Title: Neurospora crassa NCU08485 WD repeat protein

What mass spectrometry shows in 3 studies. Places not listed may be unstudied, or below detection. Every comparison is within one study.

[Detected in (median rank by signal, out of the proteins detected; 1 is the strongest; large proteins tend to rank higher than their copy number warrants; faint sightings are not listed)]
- cultured cells — no. 1100 of 3200 (2 studies, 980 to 1200)
- mycelium — no. 1400 of 3600 (1 study)
- conidia — no. 1600 of 3600 (1 study)